CHLRE_09g396772v5 – Peptidase M11 gametolysin domain-containing protein, Chlamydomonas reinhardtii

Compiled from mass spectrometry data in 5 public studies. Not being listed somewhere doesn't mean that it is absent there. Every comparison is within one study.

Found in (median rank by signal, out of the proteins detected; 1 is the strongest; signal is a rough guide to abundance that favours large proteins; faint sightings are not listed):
cultured cells; rank 3400 of 7500 (2 studies, 2100 to 4600)

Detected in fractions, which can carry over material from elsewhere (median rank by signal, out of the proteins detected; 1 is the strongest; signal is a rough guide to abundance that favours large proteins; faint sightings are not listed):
culture medium; rank 48 of 450 (1 study)
cultured cells, extracellular vesicles; rank 100 of 1400 (1 study)

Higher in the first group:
high light for 24 h vs normal light — Chlamydomonas reinhardtii cells grown photoautotrophically in TP medium (strains CC-124, CC-125 and CC-4375 IFT46::YFP) — quantified only in high light (n=12)